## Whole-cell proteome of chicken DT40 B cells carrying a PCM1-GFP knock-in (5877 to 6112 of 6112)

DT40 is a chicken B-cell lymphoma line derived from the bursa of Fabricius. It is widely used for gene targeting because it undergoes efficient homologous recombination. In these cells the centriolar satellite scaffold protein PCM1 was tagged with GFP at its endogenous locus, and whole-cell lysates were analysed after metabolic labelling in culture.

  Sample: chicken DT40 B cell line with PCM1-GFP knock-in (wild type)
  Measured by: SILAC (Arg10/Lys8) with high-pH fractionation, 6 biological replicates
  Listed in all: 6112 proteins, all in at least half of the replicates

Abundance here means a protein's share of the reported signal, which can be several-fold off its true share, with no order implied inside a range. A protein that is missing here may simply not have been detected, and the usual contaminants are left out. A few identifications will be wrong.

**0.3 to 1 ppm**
  A0A1D5P3A3 Uncharacterized protein
  A0A1D5P3I4 Uncharacterized protein
  A0A1D5PNG7 Uncharacterized protein
  A0A1L1RLP7 Uncharacterized protein
  A0A1L1RYX6 Uncharacterized protein
  ADCK2 Uncharacterized protein
  AGT Angiotensinogen
  AIDA Uncharacterized protein
  AKIRIN2 Akirin
  AMPD3 Uncharacterized protein
  ARID5A Uncharacterized protein
  BACH2 Uncharacterized protein
  CCDC61 Centrosomal protein CCDC61
  CEP95 Uncharacterized protein
  CFTII Fucosyltransferase
  CTDSP1 Uncharacterized protein
  CTNS Uncharacterized protein
  DCP2 Uncharacterized protein
  DEGS1 Sphingolipid delta(4)-desaturase DES1
  E1BUR2 Uncharacterized protein
  E1C5B0 Uncharacterized protein
  E1C7H3 Uncharacterized protein
  E1C830 Uncharacterized protein
  EDEM1 alpha-1,2-Mannosidase
  EPC1 Enhancer of polycomb homolog
  F1N9M1 Uncharacterized protein
  F1NLN3 Uncharacterized protein
  F1NSN3 Uncharacterized protein
  F1NVB6 Uncharacterized protein
  F1P1K1 Uncharacterized protein
  F1P308 Uncharacterized protein
  FAM160A2 Isoform of A0A1D5P7A3, Uncharacterized protein
  FAM173A Uncharacterized protein
  FBL12 Uncharacterized protein
  FOXN3 Isoform of E1C4G1, Uncharacterized protein
  Gga.7048 Isoform of A0A1D5PAS8, Uncharacterized protein
  GSTCD Uncharacterized protein
  HS1BP3 Isoform of E1BWB7, Uncharacterized protein
  KCTD2 Uncharacterized protein
  L3MBTL3 L3MBTL histone methyl-lysine binding protein 3
  LDLRAP1 Uncharacterized protein
  LOC100859653 6-phosphofructo-2-kinase/fructose-2,6-bisphosphatase
  LOC418424 Isoform of E1C4A0, Uncharacterized protein
  LOC420368 Uncharacterized protein
  MAP2K5 Uncharacterized protein
  MCM9 DNA helicase MCM9
  MON1A Vacuolar fusion protein MON1 homolog A
  MYO1F Uncharacterized protein
  N4BP2L2 Isoform of A0A1L1RM39, Uncharacterized protein
  NBN Nibrin
  NCOA4 Uncharacterized protein
  NUAK1 Uncharacterized protein
  NUDT18 Uncharacterized protein
  PANX1 Isoform of A0A1D5P0I0, Pannexin
  PLEK Uncharacterized protein
  POC1B Isoform of A0A1D5PLI7, Uncharacterized protein
  PTPN9 Uncharacterized protein
  R4GMD4 Uncharacterized protein
  RCBTB1 Uncharacterized protein
  RGS19 Uncharacterized protein
  RNF34 Uncharacterized protein
  SALL4 Uncharacterized protein
  SDR16C5 Uncharacterized protein
  Sip1 Smad-interacting protein 1
  SLC35E1 Isoform of F1NE93, Uncharacterized protein
  SLCO4A1 Solute carrier organic anion transporter family member
  SS18L2 Uncharacterized protein
  TLR7 Isoform of C4PCM1, Uncharacterized protein
  TMEM55A Phosphatidylinositol-4,5-bisphosphate 4-phosphatase
  TNIK Isoform of F1P3F8, Uncharacterized protein
  TRAPPC2 Trafficking protein particle complex subunit 2
  TRUB2 TruB pseudouridine synthase family member 2
  TTC8 Isoform of E1C4G5, Uncharacterized protein
  TTL Uncharacterized protein
  USP12-like ubiquitinyl hydrolase 1
  USP32 Isoform of A0A1D5PUL4, Uncharacterized protein
  USP42 Uncharacterized protein
  VPS37A Uncharacterized protein
  YAF2 Uncharacterized protein
  ZBTB33 Uncharacterized protein
  ZDHHC18 Palmitoyltransferase
  ZMAT5 Uncharacterized protein

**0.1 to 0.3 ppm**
  A0A1D5NV41 Uncharacterized protein
  A0A1D5P1B6 Uncharacterized protein
  A0A1D5P436 Isoform of A0A1D5PC28, Uncharacterized protein
  A0A1D5PBF2 Uncharacterized protein
  A0A1D5PCQ0 Isoform of E1C7H3, Uncharacterized protein
  A0A1D5PER3 Uncharacterized protein
  A0A1D5PH65 Isoform of A0A1D5PCQ8, Uncharacterized protein
  A0A1D5PKW7 Uncharacterized protein
  A0A1D5PL64 RNA binding protein fox-1 homolog
  A0A1D5PRK8 Isoform of A0A1D5PSA5, Uncharacterized protein
  A0A1D5PVM7 Uncharacterized protein
  A0A1D5PZT0 alpha-1,2-Mannosidase
  A0A1L1RIZ4 Uncharacterized protein
  A0A1L1RKV4 Uncharacterized protein
  A0A1L1RLG3 Uncharacterized protein
  A0A1L1RN99 Uncharacterized protein
  A0A1L1RWL9 Isoform of F1NTJ8, Uncharacterized protein
  ADCK1 AarF domain-containing protein kinase 1
  ANKS1A Uncharacterized protein
  ASPM Uncharacterized protein
  ATXN1 Uncharacterized protein
  AVEN Uncharacterized protein
  BACE1 Uncharacterized protein
  BTG1 Protein BTG1
  C10orf71 Chromosome 10 open reading frame 71
  C18H17ORF62 Uncharacterized protein
  CA2 Carbonic anhydrase 2
  CBY1 Uncharacterized protein
  CCDC66 Uncharacterized protein
  CCDC92 Isoform of R4GHY8, Uncharacterized protein
  CDC7 Uncharacterized protein
  CEP44 Uncharacterized protein
  CRAMP1 Uncharacterized protein
  CYTH4 Isoform of F1NE04, Uncharacterized protein
  DENND4C Uncharacterized protein
  DONSON Uncharacterized protein
  DPCD Isoform of E1C3U1, Uncharacterized protein
  DSCAM Cell adhesion molecule DSCAM
  E1BSL3 Uncharacterized protein
  E1BSZ5 Uncharacterized protein
  E1C0Z9 Uncharacterized protein
  E1C117 Uncharacterized protein
  E2F5 Isoform of A0A1D5P4U8, Uncharacterized protein
  EFR3B Uncharacterized protein
  F1N8V5 Uncharacterized protein
  F1N955 Isoform of A0A1D5PVQ3, Uncharacterized protein
  F1NDY2 Uncharacterized protein
  F1NMX8 Uncharacterized protein
  F1NUD1 Uncharacterized protein
  F1NWT3 Uncharacterized protein
  FAM126B Uncharacterized protein
  FANCL Isoform of Q3MUH5, Uncharacterized protein
  FARP2 Isoform of E1C5B7, Uncharacterized protein
  FASTKD1 Uncharacterized protein
  FBXL21 Uncharacterized protein
  FERMT1 Uncharacterized protein
  FEZ2 Fasciculation and elongation protein zeta 2
  FN1 Fibronectin
  FYCO1 Uncharacterized protein
  GALNT11 Polypeptide N-acetylgalactosaminyltransferase
  GGNBP2 Gametogenetin-binding protein 2
  GLCE Uncharacterized protein
  GPSM2 Uncharacterized protein
  IL17RA Isoform of A0A1D5PR19, Uncharacterized protein
  IL1RN Isoform of A0A1D5PTH1, Uncharacterized protein
  ITA Inhibitor of apoptosis protein
  ITSN1 Uncharacterized protein
  JMJD7 Isoform of R4GIB4, Uncharacterized protein
  KAT6B Histone acetyltransferase
  KIAA0319L Uncharacterized protein
  KLHDC3 Uncharacterized protein
  KNG1 Uncharacterized protein
  LMTK2 Uncharacterized protein
  LOC107056006 Uncharacterized protein
  LOC374195 Isoform of A0A1D5PDV4, Uncharacterized protein
  LOC429249 Isoform of A0A1D5NXR9, Uncharacterized protein
  LRRCC1 Uncharacterized protein
  MAP3K5 Uncharacterized protein
  MCM8 DNA helicase MCM8
  MICALL1 Uncharacterized protein
  MOCS2 Molybdopterin synthase catalytic subunit
  MTHFD2L Uncharacterized protein
  MTHFSD Isoform of A0A1D5PSU2, Uncharacterized protein
  MTURN Maturin
  N4BP3 NEDD4-binding protein 3 homolog
  NIT1 Uncharacterized protein
  NLRC3 Isoform of A0A1D5NWI5, Uncharacterized protein
  NLRP3 Uncharacterized protein
  NUDT14 Isoform of Q5ZJ67, Uncharacterized protein
  PARD3 Isoform of F1N8E7, Uncharacterized protein
  PBX4 Uncharacterized protein
  PDE8B Phosphodiesterase
  PNRC1 Uncharacterized protein
  PPIP5K1 Isoform of E1BXR8, Uncharacterized protein
  PPP1R16B Uncharacterized protein
  PRKCH Protein kinase C
  R4GIU6 Uncharacterized protein
  RBBP8 Uncharacterized protein
  RHBDF2 Inactive rhomboid protein
  RILP Uncharacterized protein
  RPS6KA6 Ribosomal protein S6 kinase
  SCARF2 Uncharacterized protein
  SCRN2 Uncharacterized protein
  SDCCAG8 Uncharacterized protein
  SERPINA3 Uncharacterized protein
  SLC9A8 Isoform of F1N9A5, Uncharacterized protein
  SNX19 Isoform of A0A1D5NTL7, Uncharacterized protein
  SREBF1 Isoform of R4GLV5, Uncharacterized protein
  SSX2IP Uncharacterized protein
  ST6GALNAC2L Uncharacterized protein
  STX11 Uncharacterized protein
  SUCO Isoform of F1NP61, Uncharacterized protein
  SVCT2 Sodium vitamin C co-transporter 2
  TBC1D25 Uncharacterized protein
  TBCCD1 TBCC domain-containing protein 1
  TCF3 Isoform of Q70IK3, Uncharacterized protein
  TFDP2 Isoform of A0A1D5PR78, Uncharacterized protein
  THNSL2 Isoform of F1P5Q3, Uncharacterized protein
  TIMP2 Metalloproteinase inhibitor 2
  TLR2-2/TLR2-1 Toll-like receptor 2 type-2
  TMEM2 hyaluronoglucosaminidase
  TNKS Isoform of A0A1D5P3S3, Poly
  TRIM13 Uncharacterized protein
  UBAC2 Ubiquitin-associated domain-containing protein 2
  UEVLD Uncharacterized protein
  USP37 Ubiquitin carboxyl-terminal hydrolase 37
  USP44 Ubiquitinyl hydrolase 1
  WDR45B WD repeat domain phosphoinositide-interacting protein 3
  ZBTB14 Zinc finger and BTB domain-containing protein 14
  ZC3H3 Uncharacterized protein
  ZDHHC8 Palmitoyltransferase
  ZFAT Isoform of A0A1D5P398, Uncharacterized protein
  ZNF438 Isoform of F1NAY9, Uncharacterized protein
  ZNF704 Isoform of A0A1D5PK21, Uncharacterized protein

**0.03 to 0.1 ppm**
  A0A1D5NUX6 Uncharacterized protein
  A0A1D5PPE1 Isoform of A0A1D5P7C4, Uncharacterized protein
  A0A1D5PQ06 Uncharacterized protein
  A0A1D5PVT5 Uncharacterized protein
  ATXN7L1 Isoform of E1BZQ6, Uncharacterized protein
  EOGT EGF domain-specific O-linked N-acetylglucosamine transferase
  F1NID1 Uncharacterized protein
  FOXO3 Uncharacterized protein
  KCTD14 Uncharacterized protein
  LRRC28 Uncharacterized protein
  MCC Uncharacterized protein
  PAPD4 Uncharacterized protein
  RFTN2 Uncharacterized protein
  Tmc7 Transmembrane channel-like protein 7
  TNFRSF1B Uncharacterized protein
  XPR1 Uncharacterized protein
  ZBTB24 Uncharacterized protein

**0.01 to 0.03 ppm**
  ARHGEF26 Uncharacterized protein
  CRMP1A Collapsin response mediator protein-1A
  TUBA8A Tubulin alpha-4 chain